**nhp6 Non-histone chromosomal protein 6 in Schizosaccharomyces pombe**

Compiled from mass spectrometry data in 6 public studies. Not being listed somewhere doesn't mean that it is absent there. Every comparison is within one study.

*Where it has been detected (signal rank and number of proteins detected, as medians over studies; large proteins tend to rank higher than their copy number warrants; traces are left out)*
- cultured cells; rank 890 of 1800 (4 studies, 380 to 1300)

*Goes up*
- thiamine (4 h, slp1 repression) vs 0 h [fission yeast p41-nmt1:slp1 cells grown in EMM]: 1.7× (n=4)
- thiamine (5 h, slp1 repression) vs 0 h [fission yeast p41-nmt1:slp1 cells grown in EMM]: 1.6× (n=4)
- phosphate-free medium for 4 h vs before starvation [Schizosaccharomyces pombe whole-cell lysates]: 1.7×
- phosphate-free medium for 8 h vs before starvation [Schizosaccharomyces pombe whole-cell lysates]: 1.9×
- phosphate-free medium for 12 h vs before starvation [Schizosaccharomyces pombe whole-cell lysates]: 1.9×
- phosphate-free medium for 24 h vs before starvation [Schizosaccharomyces pombe whole-cell lysates]: 1.4×

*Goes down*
- phosphate starvation for 12 h vs phosphate-replete medium [culture medium of Schizosaccharomyces pombe cells grown in defined synthetic medium for 12 h]: 2× (n=3)